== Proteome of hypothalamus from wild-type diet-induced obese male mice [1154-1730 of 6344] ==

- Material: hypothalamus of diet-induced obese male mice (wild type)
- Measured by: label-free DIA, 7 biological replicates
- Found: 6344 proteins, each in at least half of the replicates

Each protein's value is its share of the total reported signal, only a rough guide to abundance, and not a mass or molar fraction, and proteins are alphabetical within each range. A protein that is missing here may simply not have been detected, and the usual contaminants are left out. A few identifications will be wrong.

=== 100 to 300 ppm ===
- Abhd10
- Acadvl
- Aco1
- Acot9
- Actn2
- Add2
- Adss2
- Agrn
- Aimp2
- Ak2
- Aldh3a2
- Ap1g1
- Ap3d1
- Ap3m1
- Ap3s1
- Apeh
- Aplp1
- Apoa2
- Arhgap1
- Arl1
- Arpc5
- Atp2a2
- Atp6v1d
- Bad
- Bag6
- Bdh1
- Blmh
- Bola1
- Calb2
- Camkv
- Capzb
- Cdk18
- Celf4
- Chp1
- Clasp2
- Cmbl
- Cnpy3
- Cntnap1
- Coasy
- Cpe
- Cpne1
- Crk
- Crym
- Csnk1d
- Cspg5
- Ctnnd1
- Cyp2a5
- Ddx3x
- Dlg3
- Dnajc28
- Dync1i1
- Dync1i2
- Ecpas
- Eif3l
- Endod1
- Ensa
- Etf1
- Exoc4
- Ezr
- Fgb
- Fn3k
- Fnbp1
- Gars1
- Gde1
- Gdpd1
- Gfer
- Gfpt1
- Gga3
- Git1
- Gk
- Gltp
- Gorasp2
- Gpm6b
- Gpr37l1
- Gsdme
- Gsn
- Gucy1b1
- Haghl
- Hcn2
- Hepacam
- Hnrnpdl
- Homer1
- Hpx
- Huwe1
- Ina
- Ivd
- Khdrbs1
- Kif2a
- Lamp5
- Lcp1
- Llgl1
- Lmnb2
- Lonp1
- Map2
- Map2k1
- Mettl26
- MGI:1916801
- Mrpl10
- Mrpl37
- Mtcl3
- Mthfd1l
- Naca
- Ncan
- Ndufa5
- Nebl
- Neo1
- Nf1
- Ngb
- Nipsnap2
- Nipsnap3b
- Nono
- Npm1
- Nudc
- Nudt9
- Opa3
- Paics
- Pak3
- Pcyox1
- Pde6d
- Pdhx
- Pdlim5
- Pdpk1
- Pfn1
- Pi4ka
- Pithd1
- Pls1
- Pnck
- Ppl
- Ppm1a
- Prkab2
- Prps1
- Prxl2a
- Psmb7
- Psmc3
- Psmc6
- Psmd14
- Psmd4
- Puf60
- Qki
- Rab5a
- Rad23a
- Ralgapb
- Rbm14
- Rcn2
- Reep1
- Reep2
- Relch
- Rftn2
- Rgs7
- Rmdn3
- Rpl13
- Rpl19
- Rpl3
- Rpl7
- Rps29
- Rps3
- Scai
- Scn1b
- Sdhc
- Sec22b
- Sec23a
- Selenoo
- Serpina1a
- Sgsm1
- Slc6a17
- Smyd3
- Snu13
- Snx2
- Srsf5
- Strap
- Strn
- Stub1
- Suclg2
- Susd2
- Synj2bp
- Tagln2
- Tecr
- Thnsl1
- Tiprl
- Tlcd1
- Tmed10
- Tmed9
- Tmem163
- Tpbg
- Tpd52
- Tpm4
- Tpt1
- Triqk
- Tsfm
- Twf1
- U2af2
- Ube3a
- Ubqln2
- Ubxn6
- Usp14
- Vamp2
- Vps25
- Vps51
- Wdr47

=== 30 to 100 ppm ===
- Aarsd1
- Abcb7
- Abhd6
- Acaa2
- Acad9
- Acads
- Acp2
- Acsf2
- Actn1
- Adam22
- Add3
- Adissp
- Adk
- Adnp
- Afg3l2
- Ahi1
- Alcam
- Aldh9a1
- Alg2
- Alyref
- Ank3
- Anp32a
- Aplp2
- Apoc1
- Appl1
- Araf
- Arfgef1
- Arfgef3
- Arsa
- Asl
- Atp6ap1
- Atp6v0c
- Atpaf1
- Avp
- Baiap2
- Baiap3
- Bclaf1
- Bcs1l
- Bpnt1
- Brsk2
- Btf3l4
- Ca14
- Cacna2d3
- Cacybp
- Calu
- Camk1
- Cavin1
- Ccar1
- Ccdc136
- Ccdc177
- Ccdc180
- Cdc42ep1
- Cdh13
- Cdh2
- Cfap36
- Chmp4b
- Chordc1
- Ckap5
- Clic4
- Clip1
- Clmn
- Cnn3
- Cntn1
- Cntn2
- Cntnap2
- Copa
- Copb1
- Cops4
- Cops8
- Coq9
- Csnk1g2
- Cst3
- Ctnna1
- Ctnna2
- Ctnnd2
- Ctsa
- Cul1
- Cul4b
- Cyb5a
- Cyp2d22
- Cyria
- Cyth2
- Dclk2
- Dctn5
- Dctn6
- Ddhd1
- Ddost
- Ddt
- Dgkb
- Diras2
- Dnajb2
- Dnajb6
- Dtd1
- Dync1li2
- Dynlrb1
- Ebp
- Eif2b1
- Eif3b
- Eif3c
- Eif3i
- Eif4b
- Eif4g1
- Eif4g2
- Elavl1
- Epdr1
- Eps15l1
- Ergic1
- Erh
- Erlin2
- Erp44
- Esd
- Ethe1
- Faf2
- Fah
- Faim2
- Farp1
- Farsb
- Fkbp4
- Flna
- Fnta
- Folh1
- Fubp1
- Fundc2
- Gabarapl2
- Gabbr2
- Gabra1
- Gga1
- Ggact
- Ggt7
- Glg1
- Glyat
- Gnas
- Gng2
- Gng8
- Gnl1
- Gpc1
- Gpr158
- Gpx4
- Grb2
- Gspt2
- H1-0
- Hax1
- Hdhd3
- Hid1
- Hm13
- Hmgb2
- Hnrnpc
- Hnrnpll
- Hnrnpm
- Hsd17b13
- Hsd17b4
- Hsdl1
- Hsdl2
- Hspb6
- Ide
- Ilf2
- Ilk
- Ipo5
- Irgq
- Itgav
- Itsn1
- Kbtbd11
- Kcna1
- Kcna6
- Kcnma1
- Khk
- Klc2
- L2hgdh
- Lamtor1
- Lclat1
- Lgals1
- Lgi3
- Lrpprc
- Lrrc47
- Lsm12
- Luc7l2
- Lxn
- Lyplal1
- Macf1
- Macroh2a2
- Man2c1
- Map2k4
- Map7d1
- Mapre1
- Mat2b
- Mccc2
- Mcts1
- Mff
- Mfn2
- Mmgt1
- Mmut
- Mpc2
- Mpp2
- Mri1
- Mrpl50
- mt-Nd2
- Mtatp8
- Mtm1
- Mtmr1
- Mtmr9
- Mtor
- Mtx3
- Myh14
- Myh9
- Myl6
- Myo18a
- Nagk
- Nampt
- Napb
- Nars2
- Ndufaf4
- Ndufb2
- Nedd4
- Nfu1
- Nisch
- Nit2
- Nmral1
- Nol3
- Nos1
- Nploc4
- Nptx1
- Nt5c2
- Nudt21
- Ocrl
- Oxr1
- Pa2g4
- Pacs2
- Pacsin2
- Pacsin3
- Pak2
- Pcbp3
- Pcnp
- Pcsk1
- Pdia6
- Pdp1
- Penk
- Pgap1
- Phyhipl
- Pigs
- Plcxd3
- Plpp3
- Plxna1
- Pmm1
- Pon2
- Ppm1e
- Ppp1ca
- Ppp1r21
- Ppt1
- Prep
- Prkcb
- Prnp
- Prpf8
- Prrc2a
- Psma2
- Psmc2
- Ptpn5
- Ptprd
- Ptprn
- Pts
- Pyurf
- Rab3gap1
- Rab3gap2
- Rab8b
- Rabgap1
- Rabif
- Ralb
- Ramac
- Ranbp3
- Rap2b
- Rbbp4
- Rbm8a
- Rbmxl1
- Rcc1
- Rgs17
- Rnh1
- Rnmt
- Rpl17
- Rpl23
- Rpl34
- Rpl35
- Rpl5
- Rpl9
- Rpn2
- Rprd1b
- Rps10
- Rps14
- Ruvbl1
- Ruvbl2
- S100a13
- S1pr1
- Sacs
- Scn2a
- Scp2
- Sdr39u1
- Sec23b
- Selenoi
- Septin2
- Septin8
- Serbp1
- Sez6l2
- Sf3b3
- Sgip1
- Sgta
- Sh2d5
- Sh3bgrl2
- Sh3gl3
- Shank3
- Slc25a18
- Slc25a31
- Slc27a4
- Slc44a1
- Slc4a1
- Slc7a14
- Slc8a1
- Slc9a6
- Sltm
- Smu1
- Smyd5
- Snrnp70
- Snrpa1
- Snrpb
- Snta1
- Sparc
- Srcin1
- Srgap3
- Srpk2
- Stk38
- Stk39
- Stxbp5l
- Sugt1
- Sult4a1
- Syn3
- Syngr3
- Syt12
- Taco1
- Tango2
- Tardbp
- Tars1
- Tbcc
- Tcerg1
- Tcp11l1
- Tfg
- Them6
- Thrap3
- Timm44
- Tln1
- Tm9sf3
- Tmem65
- Tmsb10
- Tmx3
- Tnik
- Tom1l2
- Tomm34
- Tpd52l2
- Tprg1l
- Trnt1
- Ttc9c
- Ttll12
- Tubg1
- Twf2
- Txn2
- Ube3c
- Ubfd1
- Ubl4a
- Ubxn1
- Uchl3
- Uck1
- Ugp2
- Uso1
- Vps4b
- Vta1
- Wasf1
- Wasl
- Wbp2
- Wdr11
- Wipi2
- Xpo7
- Ykt6